## Proteins in conditioned medium from human lung microvascular endothelial cells

Commercial primary human lung microvascular endothelial cells were transfected with either a non-targeting siRNA or an siRNA against ERG, an ETS-family transcription factor that maintains endothelial identity, vascular stability and junction integrity. The cells were then kept in medium with serum reduced to 0.1% for 72 hours, and the conditioned medium was concentrated and digested for mass spectrometry. This page combines the medium from both siRNA conditions, so it describes what these endothelial cells release into their medium overall.

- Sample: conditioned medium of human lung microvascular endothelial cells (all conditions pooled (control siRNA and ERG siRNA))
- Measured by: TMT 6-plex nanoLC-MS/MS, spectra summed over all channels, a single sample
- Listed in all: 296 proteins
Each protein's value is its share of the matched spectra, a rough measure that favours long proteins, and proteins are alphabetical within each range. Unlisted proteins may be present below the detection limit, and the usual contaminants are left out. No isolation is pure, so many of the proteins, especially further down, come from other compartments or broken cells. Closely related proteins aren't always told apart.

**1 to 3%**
- ACTB, Actin, cytoplasmic 1 [P60709] | usual location: cytoplasm and cytoskeleton
- AKAP12, A-kinase anchor protein 12 [Q02952] | usual location: cytoplasm and cell cortex
- FLNA, Filamin-A [P21333] | usual location: cytoplasm and cell cortex
- FLNB, Filamin-B [O75369] | usual location: cytoplasm and cell cortex
- HSP90AB1, Heat shock protein HSP 90-beta [P08238] | usual location: cytoplasm and melanosome
- HSPG2, Basement membrane-specific heparan sulfate proteoglycan core protein [P98160] | usual location: secreted and extracellular space
- MSN, Moesin [P26038] | usual location: cell membrane and cytoplasm
- MYH9, Myosin-9 [P35579] | usual location: cytoplasm and cytoskeleton
- TKT, Transketolase [P29401]
- TPM4, Tropomyosin alpha-4 chain [P67936] | usual location: cytoplasm and cytoskeleton
- VIM, Vimentin [P08670] | usual location: cytoplasm and cytoskeleton

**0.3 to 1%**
- ACLY, ATP-citrate synthase [P53396] | usual location: cytoplasm and cytosol
- ACTN1, Alpha-actinin-1 [P12814] | usual location: cytoplasm and cytoskeleton
- ACTN4, Alpha-actinin-4 [O43707] | usual location: nucleus and cytoplasm
- AHNAK, Neuroblast differentiation-associated protein AHNAK [Q09666] | usual location: nucleus
- ALDOA, Fructose-bisphosphate aldolase A [P04075] | usual location: cytoplasm and myofibril
- ANXA2, Annexin A2 [P07355] | usual location: secreted and extracellular space
- CALD1, Caldesmon [Q05682] | usual location: cytoplasm and cytoskeleton
- CALR, Calreticulin [P27797] | usual location: endoplasmic reticulum and cytoplasm
- CAND1, Cullin-associated NEDD8-dissociated protein 1 [Q86VP6] | usual location: cytoplasm and nucleus
- CAP1, Adenylyl cyclase-associated protein 1 [Q01518] | usual location: cell membrane
- CAPN2, Calpain-2 catalytic subunit [P17655] | usual location: cytoplasm and cell membrane
- CAST, Calpastatin [P20810]
- CFL1, Cofilin-1 [P23528] | usual location: nucleus and cytoplasm
- CLTC, Clathrin heavy chain 1 [Q00610] | usual location: cytoplasmic vesicle membrane and membrane
- DSP, Desmoplakin [P15924] | usual location: cell junction and desmosome
- DYNC1H1, Cytoplasmic dynein 1 heavy chain 1 [Q14204] | usual location: cytoplasm and cytoskeleton
- EEF1A1, Elongation factor 1-alpha 1 [P68104] | usual location: cytoplasm and nucleus
- EEF2, Elongation factor 2 [P13639] | usual location: cytoplasm and nucleus
- EFEMP1, EGF-containing fibulin-like extracellular matrix protein 1 [Q12805] | usual location: secreted and extracellular space
- ENO1, Alpha-enolase [P06733] | usual location: cytoplasm and cell membrane
- FASN, Fatty acid synthase [P49327] | usual location: cytoplasm and melanosome
- FN1, Fibronectin [P02751] | usual location: secreted and extracellular space
- GAPDH, Glyceraldehyde-3-phosphate dehydrogenase [P04406] | usual location: cytoplasm and cytosol
- GDI2, Rab GDP dissociation inhibitor beta [P50395] | usual location: cytoplasm and membrane
- GOT2, Aspartate aminotransferase, mitochondrial [P00505] | usual location: mitochondrion and cell membrane
- GPI, Glucose-6-phosphate isomerase [P06744] | usual location: cytoplasm and secreted
- HMGA1, High mobility group protein HMG-I/HMG-Y [P17096] | usual location: nucleus and chromosome
- HSP90AA1, Heat shock protein HSP 90-alpha [P07900] | usual location: nucleus and cytoplasm
- HSP90B1, Endoplasmin [P14625] | usual location: endoplasmic reticulum and sarcoplasmic reticulum lumen
- HSPA5, Endoplasmic reticulum chaperone BiP [P11021] | usual location: endoplasmic reticulum and melanosome
- HSPA8, Heat shock cognate 71 kDa protein [P11142] | usual location: cytoplasm and melanosome
- IQGAP1, Ras GTPase-activating-like protein IQGAP1 [P46940] | usual location: cell membrane and nucleus
- JUP, Junction plakoglobin [P14923] | usual location: cell junction and adherens junction
- LAMC1, Laminin subunit gamma-1 [P11047] | usual location: secreted and extracellular space
- LAP3, Cytosol aminopeptidase [P28838] | usual location: cytoplasm
- LDHA, L-lactate dehydrogenase A chain [P00338] | usual location: cytoplasm
- LDHB, L-lactate dehydrogenase B chain [P07195] | usual location: cytoplasm and mitochondrion
- LMNA, Prelamin-A/C [P02545] | usual location: nucleus and nucleoplasm
- MAP4, Microtubule-associated protein 4 [P27816] | usual location: cytoplasm and cytoskeleton
- MCAM, Cell surface glycoprotein MUC18 [P43121] | usual location: membrane
- MX1, Interferon-induced GTP-binding protein Mx1 [P20591] | usual location: cytoplasm and endoplasmic reticulum
- NES, Nestin [P48681]
- NME2, Nucleoside diphosphate kinase B [P22392] | usual location: cytoplasm and cell projection
- P4HB, Protein disulfide-isomerase [P07237] | usual location: endoplasmic reticulum and melanosome
- PGD, 6-phosphogluconate dehydrogenase, decarboxylating [P52209] | usual location: cytoplasm
- PKM, Pyruvate kinase PKM [P14618] | usual location: cytoplasm and nucleus
- PLS3, Plastin-3 [P13797] | usual location: cytoplasm
- PNP, Purine nucleoside phosphorylase [P00491] | usual location: cytoplasm
- PPIB, Peptidyl-prolyl cis-trans isomerase B [P23284] | usual location: virion and endoplasmic reticulum
- PRDX1, Peroxiredoxin-1 [Q06830] | usual location: cytoplasm and melanosome
- PSAP, Prosaposin [P07602] | usual location: lysosome and secreted
- PSMA1, Proteasome subunit alpha type-1 [P25786] | usual location: cytoplasm and nucleus
- PSMA3, Proteasome subunit alpha type-3 [P25788] | usual location: cytoplasm and nucleus
- PTMS, Parathymosin [P20962]
- RDX, Radixin [P35241] | usual location: cell membrane and cytoplasm
- RNH1, Ribonuclease inhibitor [P13489] | usual location: cytoplasm and nucleus
- RPL7, Large ribosomal subunit protein uL30 [P18124] | usual location: cytoplasm
- RPLP0, Large ribosomal subunit protein uL10 [P05388] | usual location: nucleus and cytoplasm
- RPS27A, Ubiquitin-ribosomal protein eS31 fusion protein [P62979] | usual location: cytoplasm and nucleus
- RPS9, Small ribosomal subunit protein uS4 [P46781] | usual location: cytoplasm and nucleus
- RRBP1, Ribosome-binding protein 1 [Q9P2E9] | usual location: endoplasmic reticulum
- RTN4, Reticulon-4 [Q9NQC3] | usual location: endoplasmic reticulum and cell membrane
- S100A6, Protein S100-A6 [P06703] | usual location: nucleus and cytoplasm
- SERPINE1, Plasminogen activator inhibitor 1 [P05121] | usual location: secreted
- SOD1, Superoxide dismutase [Cu-Zn] [P00441] | usual location: cytoplasm and nucleus
- SPTAN1, Spectrin alpha chain, non-erythrocytic 1 [Q13813] | usual location: cytoplasm and cytoskeleton
- SPTBN1, Spectrin beta chain, non-erythrocytic 1 [Q01082] | usual location: cytoplasm and cytoskeleton
- TALDO1, Transaldolase [P37837] | usual location: nucleus and cytoplasm
- TGM2, Protein-glutamine gamma-glutamyltransferase 2 [P21980] | usual location: cytoplasm and cytosol
- THBS1, Thrombospondin-1 [P07996] | usual location: secreted and cell surface
- TPI1, Triosephosphate isomerase [P60174] | usual location: cytoplasm
- TUBA1A, Tubulin alpha-1A chain [Q71U36] | usual location: cytoplasm and cytoskeleton
- TUBB, Tubulin beta chain [P07437] | usual location: cytoplasm and cytoskeleton
- TXNRD1, Thioredoxin reductase 1, cytoplasmic [Q16881] | usual location: cytoplasm and nucleus
- VCL, Vinculin [P18206] | usual location: cell membrane and cell junction
- VCP, Transitional endoplasmic reticulum ATPase [P55072] | usual location: cytoplasm and cytosol
- VWF, von Willebrand factor [P04275] | usual location: secreted and extracellular space
- WARS1, Tryptophan--tRNA ligase, cytoplasmic [P23381] | usual location: cytoplasm
- YBX1, Y-box-binding protein 1 [P67809] | usual location: cytoplasm and nucleus
- YWHAZ, 14-3-3 protein zeta/delta [P63104] | usual location: cytoplasm and melanosome

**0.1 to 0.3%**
- ACTR3, Actin-related protein 3 [P61158] | usual location: cytoplasm and cytoskeleton
- ADRM1, Proteasomal ubiquitin receptor ADRM1 [Q16186] | usual location: cytoplasm and nucleus
- AGRN, Agrin [O00468] | usual location: secreted and extracellular space
- ALCAM, CD166 antigen [Q13740] | usual location: cell membrane and cell projection
- ANPEP, Aminopeptidase N [P15144] | usual location: cell membrane
- ANXA1, Annexin A1 [P04083] | usual location: nucleus and cytoplasm
- ANXA5, Annexin A5 [P08758]
- ANXA6, Annexin A6 [P08133] | usual location: cytoplasm and melanosome
- AP2B1, AP-2 complex subunit beta [P63010] | usual location: cell membrane and membrane
- AP2M1, AP-2 complex subunit mu [Q96CW1] | usual location: cell membrane and membrane
- AP3D1, AP-3 complex subunit delta-1 [O14617] | usual location: cytoplasm and Golgi
- APP, Amyloid-beta precursor protein [P05067] | usual location: cell membrane and membrane
- ARHGDIA, Rho GDP-dissociation inhibitor 1 [P52565] | usual location: cytoplasm
- ARHGDIB, Rho GDP-dissociation inhibitor 2 [P52566] | usual location: cytoplasm and cytosol
- ARPC3, Actin-related protein 2/3 complex subunit 3 [O15145] | usual location: cytoplasm and cytoskeleton
- ARPC4, Actin-related protein 2/3 complex subunit 4 [P59998] | usual location: cytoplasm and cytoskeleton
- ATP5F1B, ATP synthase F(1) complex subunit beta, mitochondrial [P06576] | usual location: mitochondrion
- ATP5IF1, ATPase inhibitor, mitochondrial [Q9UII2] | usual location: mitochondrion
- BASP1, Brain acid soluble protein 1 [P80723] | usual location: cell membrane and cell projection
- CALM3, Calmodulin-3 [P0DP25] | usual location: cytoplasm and cytoskeleton
- CAPN1, Calpain-1 catalytic subunit [P07384] | usual location: cytoplasm and cell membrane
- CAPZB, F-actin-capping protein subunit beta [P47756] | usual location: cytoplasm and cytoskeleton
- CAVIN1, Caveolae-associated protein 1 [Q6NZI2] | usual location: membrane and caveola
- CAVIN2, Caveolae-associated protein 2 [O95810] | usual location: cytoplasm and cytosol
- CCN1, CCN family member 1 [O00622] | usual location: secreted
- CCN2, CCN family member 2 [P29279] | usual location: secreted and extracellular space
- CCT2, T-complex protein 1 subunit beta [P78371] | usual location: cytoplasm
- CCT3, T-complex protein 1 subunit gamma [P49368] | usual location: cytoplasm
- CCT4, T-complex protein 1 subunit delta [P50991] | usual location: cytoplasm and melanosome
- CCT5, T-complex protein 1 subunit epsilon [P48643] | usual location: cytoplasm and cytoskeleton
- CCT8, T-complex protein 1 subunit theta [P50990] | usual location: cytoplasm and cytoskeleton
- CD109, CD109 antigen [Q6YHK3] | usual location: cell membrane
- CD44, CD44 antigen [P16070] | usual location: cell membrane and cell projection
- CD9, CD9 antigen [P21926] | usual location: cell membrane and membrane
- CDC42, Cell division control protein 42 homolog [P60953] | usual location: cell membrane and cytoplasm
- CFL2, Cofilin-2 [Q9Y281] | usual location: nucleus and cytoplasm
- CLIC1, Chloride intracellular channel protein 1 [O00299] | usual location: nucleus and cytoplasm
- CLIC4, Chloride intracellular channel protein 4 [Q9Y696] | usual location: cytoplasm and cytoskeleton
- CNDP2, Cytosolic non-specific dipeptidase [Q96KP4] | usual location: cytoplasm
- COPA, Coatomer subunit alpha [P53621] | usual location: cytoplasm and Golgi
- COPB1, Coatomer subunit beta [P53618] | usual location: cytoplasm and Golgi
- COPG1, Coatomer subunit gamma-1 [Q9Y678] | usual location: cytoplasm and Golgi
- CORO1C, Coronin-1C [Q9ULV4] | usual location: cell membrane and cell projection
- CS, Citrate synthase, mitochondrial [O75390] | usual location: mitochondrion
- CTSB, Cathepsin B [P07858] | usual location: lysosome and melanosome
- DDB1, DNA damage-binding protein 1 [Q16531] | usual location: cytoplasm and nucleus
- DPYSL2, Dihydropyrimidinase-related protein 2 [Q16555] | usual location: cytoplasm and cytosol
- DYNC1I2, Cytoplasmic dynein 1 intermediate chain 2 [Q13409] | usual location: cytoplasm and cytoskeleton
- EEF1G, Elongation factor 1-gamma [P26641]
- EFTUD2, 116 kDa U5 small nuclear ribonucleoprotein component [Q15029] | usual location: nucleus
- EIF2S2, Eukaryotic translation initiation factor 2 subunit 2 [P20042] | usual location: cytoplasm and cytosol
- EIF2S3, Eukaryotic translation initiation factor 2 subunit 3 [P41091] | usual location: cytoplasm and cytosol
- EIF3A, Eukaryotic translation initiation factor 3 subunit A [Q14152] | usual location: cytoplasm
- EIF4A2, Eukaryotic initiation factor 4A-II [Q14240]
- EIF4B, Eukaryotic translation initiation factor 4B [P23588]
- EIF4G1, Eukaryotic translation initiation factor 4 gamma 1 [Q04637] | usual location: cytoplasm and nucleus
- EIF5A2, Eukaryotic translation initiation factor 5A-2 [Q9GZV4] | usual location: cytoplasm and nucleus
- EZR, Ezrin [P15311] | usual location: apical cell membrane and cell projection
- FAHD1, Oxaloacetate tautomerase FAHD1, mitochondrial [Q6P587] | usual location: mitochondrion and cytoplasm
- FDPS, Farnesyl pyrophosphate synthase [P14324] | usual location: cytoplasm
- FLNC, Filamin-C [Q14315] | usual location: cytoplasm and membrane
- FSTL1, Follistatin-related protein 1 [Q12841] | usual location: secreted
- GARS1, Glycine--tRNA ligase [P41250] | usual location: cytoplasm and cell projection
- GLO1, Lactoylglutathione lyase [Q04760]
- GNS, N-acetylglucosamine-6-sulfatase [P15586] | usual location: lysosome
- GRN, Progranulin [P28799] | usual location: secreted and lysosome
- GSTO1, Glutathione S-transferase omega-1 [P78417] | usual location: cytoplasm and cytosol
- GSTP1, Glutathione S-transferase P [P09211] | usual location: cytoplasm and mitochondrion
- H1-4, Histone H1.4 [P10412] | usual location: nucleus and chromosome
- H2BC18, Histone H2B type 2-F [Q5QNW6] | usual location: nucleus and chromosome
- H3-4, Histone H3.1t [Q16695] | usual location: nucleus and chromosome
- H4C1, Histone H4 [P62805] | usual location: nucleus and chromosome
- HDGF, Hepatoma-derived growth factor [P51858] | usual location: nucleus and cytoplasm
- HDGFL2, Hepatoma-derived growth factor-related protein 2 [Q7Z4V5] | usual location: nucleus and cytoplasm
- HEXB, Beta-hexosaminidase subunit beta [P07686] | usual location: lysosome and cytoplasmic vesicle
- HK1, Hexokinase-1 [P19367] | usual location: mitochondrion and cytoplasm
- HLA-A, HLA class I histocompatibility antigen, A alpha chain [P04439] | usual location: cell membrane and endoplasmic reticulum
- HMGA2, High mobility group protein HMGI-C [P52926] | usual location: nucleus
- HNRNPA1, Heterogeneous nuclear ribonucleoprotein A1 [P09651] | usual location: nucleus and cytoplasm
- HNRNPA2B1, Heterogeneous nuclear ribonucleoproteins A2/B1 [P22626] | usual location: nucleus and nucleoplasm
- HNRNPC, Heterogeneous nuclear ribonucleoproteins C1/C2 [P07910] | usual location: nucleus
- HNRNPD, Heterogeneous nuclear ribonucleoprotein D0 [Q14103] | usual location: nucleus and cytoplasm
- HNRNPDL, Heterogeneous nuclear ribonucleoprotein D-like [O14979] | usual location: nucleus and cytoplasm
- HNRNPK, Heterogeneous nuclear ribonucleoprotein K [P61978] | usual location: cytoplasm and nucleus
- HNRNPU, Heterogeneous nuclear ribonucleoprotein U [Q00839] | usual location: nucleus and chromosome
- HSPA1B, Heat shock 70 kDa protein 1B [P0DMV9] | usual location: cytoplasm and cytoskeleton
- HSPA4, Heat shock 70 kDa protein 4 [P34932] | usual location: cytoplasm
- HSPB1, Heat shock protein beta-1 [P04792] | usual location: cytoplasm and nucleus
- ICAM1, Intercellular adhesion molecule 1 [P05362] | usual location: membrane
- ICAM2, Intercellular adhesion molecule 2 [P13598] | usual location: membrane and cell projection
- IDH1, Isocitrate dehydrogenase [NADP] cytoplasmic [O75874] | usual location: cytoplasm and cytosol
- IDI1, Isopentenyl-diphosphate Delta-isomerase 1 [Q13907] | usual location: peroxisome
- IFIT1, Antiviral innate immune response effector IFIT1 [P09914] | usual location: cytoplasm
- IGFBP7, Insulin-like growth factor-binding protein 7 [Q16270] | usual location: secreted
- ILF2, Interleukin enhancer-binding factor 2 [Q12905] | usual location: nucleus and nucleolus
- ISG15, Ubiquitin-like protein ISG15 [P05161] | usual location: cytoplasm and secreted
- KCTD12, BTB/POZ domain-containing protein KCTD12 [Q96CX2] | usual location: presynaptic cell membrane and postsynaptic cell membrane
- KPNA3, Importin subunit alpha-4 [O00505] | usual location: cytoplasm and nucleus
- KTN1, Kinectin [Q86UP2] | usual location: endoplasmic reticulum
- LAMA4, Laminin subunit alpha-4 [Q16363] | usual location: secreted and extracellular space
- LAMB1, Laminin subunit beta-1 [P07942] | usual location: secreted and extracellular space
- LASP1, LIM and SH3 domain protein 1 [Q14847] | usual location: cytoplasm and cell cortex
- LGALS1, Galectin-1 [P09382] | usual location: secreted and extracellular space
- LGALS3BP, Galectin-3-binding protein [Q08380] | usual location: secreted and extracellular space
- LOXL2, Lysyl oxidase homolog 2 [Q9Y4K0] | usual location: secreted and extracellular space
- LRRFIP1, Leucine-rich repeat flightless-interacting protein 1 [Q32MZ4] | usual location: nucleus and cytoplasm
- LTA4H, Leukotriene A-4 hydrolase [P09960] | usual location: cytoplasm
- LYVE1, Lymphatic vessel endothelial hyaluronic acid receptor 1 [Q9Y5Y7] | usual location: cell membrane
- MAP1B, Microtubule-associated protein 1B [P46821] | usual location: cytoplasm and cytoskeleton
- MARCKS, Myristoylated alanine-rich C-kinase substrate [P29966] | usual location: cell membrane and cytoplasm
- MARCKSL1, MARCKS-related protein [P49006] | usual location: cytoplasm and cytoskeleton
- MDH2, Malate dehydrogenase, mitochondrial [P40926] | usual location: mitochondrion
- MMP1, Interstitial collagenase [P03956] | usual location: secreted and extracellular space
- MT2A, Metallothionein-2 [P02795]
- MVP, Major vault protein [Q14764] | usual location: cytoplasm and nucleus
- MYL12B, Myosin regulatory light chain 12B [O14950]
- MYL6, Myosin light polypeptide 6 [P60660]
- NAGK, N-acetyl-D-glucosamine kinase [Q9UJ70]
- NAMPT, Nicotinamide phosphoribosyltransferase [P43490] | usual location: nucleus and cytoplasm
- NCL, Nucleolin [P19338] | usual location: nucleus and nucleolus
- NPC2, NPC intracellular cholesterol transporter 2 [P61916] | usual location: secreted and endoplasmic reticulum
- NPEPPS, Puromycin-sensitive aminopeptidase [P55786] | usual location: cytoplasm and cytosol
- NPM1, Nucleophosmin [P06748] | usual location: nucleus and nucleolus
- NT5E, 5'-nucleotidase [P21589] | usual location: cell membrane
- NUCKS1, Nuclear ubiquitous casein and cyclin-dependent kinase substrate 1 [Q9H1E3] | usual location: nucleus and chromosome
- PCBP1, Poly(rC)-binding protein 1 [Q15365] | usual location: nucleus and cytoplasm
- PDIA3, Protein disulfide-isomerase A3 [P30101] | usual location: endoplasmic reticulum and melanosome
- PDIA4, Protein disulfide-isomerase A4 [P13667] | usual location: endoplasmic reticulum and melanosome
- PDIA6, Protein disulfide-isomerase A6 [Q15084] | usual location: endoplasmic reticulum and cell membrane
- PFKP, ATP-dependent 6-phosphofructokinase, platelet type [Q01813] | usual location: cytoplasm
- PFN1, Profilin-1 [P07737] | usual location: cytoplasm and cytoskeleton
- PGAM1, Phosphoglycerate mutase 1 [P18669]
- PGK1, Phosphoglycerate kinase 1 [P00558] | usual location: cytoplasm and cytosol
- PLEC, Plectin [Q15149] | usual location: cytoplasm and cytoskeleton
- PPIA, Peptidyl-prolyl cis-trans isomerase A [P62937] | usual location: cytoplasm and secreted
- PPP1R14B, Protein phosphatase 1 regulatory subunit 14B [Q96C90] | usual location: cytoplasm
- PPP2R1B, Serine/threonine-protein phosphatase 2A 65 kDa regulatory subunit A beta isoform [P30154]
- PRDX3, Thioredoxin-dependent peroxide reductase, mitochondrial [P30048] | usual location: mitochondrion and cytoplasm
- PRDX6, Peroxiredoxin-6 [P30041] | usual location: cytoplasm and lysosome
- PRKCSH, Glucosidase 2 subunit beta [P14314] | usual location: endoplasmic reticulum
- PRKDC, DNA-dependent protein kinase catalytic subunit [P78527] | usual location: nucleus and nucleolus
- PSMA2, Proteasome subunit alpha type-2 [P25787] | usual location: cytoplasm and nucleus
- PSMA4, Proteasome subunit alpha type-4 [P25789] | usual location: cytoplasm and nucleus
- PSMA6, Proteasome subunit alpha type-6 [P60900] | usual location: cytoplasm and nucleus
- PSMA7, Proteasome subunit alpha type-7 [O14818] | usual location: cytoplasm and nucleus
- PSMB1, Proteasome subunit beta type-1 [P20618] | usual location: cytoplasm and nucleus
- PSMB9, Proteasome subunit beta type-9 [P28065] | usual location: cytoplasm and nucleus
- PSMC4, 26S proteasome regulatory subunit 6B [P43686] | usual location: cytoplasm and nucleus
- PSMD1, 26S proteasome non-ATPase regulatory subunit 1 [Q99460]
- PSMD13, 26S proteasome non-ATPase regulatory subunit 13 [Q9UNM6]
- PSMD3, 26S proteasome non-ATPase regulatory subunit 3 [O43242]
- PTGR1, Prostaglandin reductase 1 [Q14914] | usual location: cytoplasm
- PTMA, Prothymosin alpha [P06454] | usual location: nucleus
- PYCARD, Apoptosis-associated speck-like protein containing a CARD [Q9ULZ3] | usual location: cytoplasm and inflammasome
- RAB10, Ras-related protein Rab-10 [P61026] | usual location: cytoplasmic vesicle membrane and Golgi
- RNF213, E3 ubiquitin-protein ligase RNF213 [Q63HN8] | usual location: cytoplasm and cytosol
- RPL10A, Large ribosomal subunit protein uL1 [P62906] | usual location: cytoplasm
- RPL12, Large ribosomal subunit protein uL11 [P30050] | usual location: cytoplasm
- RPL13, Large ribosomal subunit protein eL13 [P26373] | usual location: cytoplasm
- RPL17, Large ribosomal subunit protein uL22 [P18621] | usual location: cytoplasm
- RPL18, Large ribosomal subunit protein eL18 [Q07020] | usual location: cytoplasm and cytosol
- RPL21, Large ribosomal subunit protein eL21 [P46778] | usual location: cytoplasm and cytosol
- RPL28, Large ribosomal subunit protein eL28 [P46779] | usual location: cytoplasm
- RPL3, Large ribosomal subunit protein uL3 [P39023] | usual location: nucleus and nucleolus
- RPL4, Large ribosomal subunit protein uL4 [P36578] | usual location: cytoplasm
- RPL5, Large ribosomal subunit protein uL18 [P46777] | usual location: cytoplasm and nucleus
- RPL6, Large ribosomal subunit protein eL6 [Q02878] | usual location: cytoplasm and cytosol
- RPL7A, Large ribosomal subunit protein eL8 [P62424] | usual location: cytoplasm
- RPLP2, Large ribosomal subunit protein P2 [P05387]
- RPS11, Small ribosomal subunit protein uS17 [P62280] | usual location: cytoplasm and nucleus
- RPS13, Small ribosomal subunit protein uS15 [P62277] | usual location: cytoplasm and nucleus
- RPS25, Small ribosomal subunit protein eS25 [P62851] | usual location: cytoplasm
- RPS3, Small ribosomal subunit protein uS3 [P23396] | usual location: cytoplasm and nucleus
- RPS6, Small ribosomal subunit protein eS6 [P62753] | usual location: cytoplasm and nucleus
- RPS7, Small ribosomal subunit protein eS7 [P62081] | usual location: cytoplasm and cytoskeleton
- RPS8, Small ribosomal subunit protein eS8 [P62241] | usual location: cytoplasm and membrane
- RPSA, Small ribosomal subunit protein uS2 [P08865] | usual location: cell membrane and cytoplasm
- RSU1, Ras suppressor protein 1 [Q15404]
- S100A11, Protein S100-A11 [P31949] | usual location: cytoplasm and nucleus
- SEPTIN7, Septin-7 [Q16181] | usual location: cytoplasm and chromosome
- SERBP1, SERPINE1 mRNA-binding protein 1 [Q8NC51] | usual location: cytoplasm and nucleus
- SERPINB1, Leukocyte elastase inhibitor [P30740] | usual location: secreted and cytoplasm
- SET, Protein SET [Q01105] | usual location: cytoplasm and cytosol
- SFPQ, Splicing factor, proline- and glutamine-rich [P23246] | usual location: nucleus and cytoplasm
- SNCA, Alpha-synuclein [P37840] | usual location: cytoplasm and membrane
- SOD2, Superoxide dismutase [Mn], mitochondrial [P04179] | usual location: mitochondrion
- SPARC, SPARC [P09486] | usual location: secreted and extracellular space
- SSB, Lupus La protein [P05455] | usual location: nucleus
- STAT1, Signal transducer and activator of transcription 1-alpha/beta [P42224] | usual location: cytoplasm and nucleus
- STIP1, Stress-induced-phosphoprotein 1 [P31948] | usual location: cytoplasm and nucleus
- STMN1, Stathmin [P16949] | usual location: cytoplasm and cytoskeleton
- TAGLN2, Transgelin-2 [P37802]
- TCP1, T-complex protein 1 subunit alpha [P17987] | usual location: cytoplasm and cytosol
- TLN1, Talin-1 [Q9Y490] | usual location: cell projection and ruffle membrane
- TMSB4X, Thymosin beta-4 [P62328] | usual location: cytoplasm and cytoskeleton
- TNPO1, Transportin-1 [Q92973] | usual location: cytoplasm and nucleus
- TPM1, Tropomyosin alpha-1 chain [P09493] | usual location: cytoplasm and cytoskeleton
- TPM3, Tropomyosin alpha-3 chain [P06753] | usual location: cytoplasm and cytoskeleton
- TXN, Thioredoxin [P10599] | usual location: nucleus and cytoplasm
- UBA1, Ubiquitin-like modifier-activating enzyme 1 [P22314] | usual location: cytoplasm and mitochondrion
- VASP, Vasodilator-stimulated phosphoprotein [P50552] | usual location: cytoplasm and cytoskeleton
- VPS35, Vacuolar protein sorting-associated protein 35 [Q96QK1] | usual location: cytoplasm and membrane
- WDR1, WD repeat-containing protein 1 [O75083] | usual location: cytoplasm and cytoskeleton
- YWHAB, 14-3-3 protein beta/alpha [P31946] | usual location: cytoplasm and melanosome
- ZYX, Zyxin [Q15942] | usual location: cytoplasm and cytoskeleton

Cytoskeletal and cytosolic proteins lead the list, including myosin-9, filamins A and B, moesin, vimentin, actin and glycolytic enzymes. In cultured-cell medium these usually come from cell turnover, detachment or vesicles rather than classical secretion. Secreted and matrix proteins typical of endothelium also rank high, among them perlecan (HSPG2), fibronectin, von Willebrand factor and thrombospondin-1. Values are each protein's share of all spectra in the sample, not absolute amounts. Medium from three independent experiments was pooled and then split into duplicate labelled channels, so the replicates are technical repeats of one pooled sample.